Title: Hordeum vulgare M0UFX2 – Uncharacterized protein

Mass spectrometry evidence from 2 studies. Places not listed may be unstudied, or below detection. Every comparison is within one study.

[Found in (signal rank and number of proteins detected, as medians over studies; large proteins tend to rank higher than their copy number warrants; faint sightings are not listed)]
* root [#120 of 1900 (1 study)]
* shoot [#130 of 1800 (1 study)]
* root tip [#860 of 3900 (1 study)]

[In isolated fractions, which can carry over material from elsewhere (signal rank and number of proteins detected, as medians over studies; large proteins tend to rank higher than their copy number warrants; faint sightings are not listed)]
* root tip, chromosome-depleted fraction [#520 of 4200 (1 study)]
* root tip, chromosomes [#810 of 3400 (1 study)]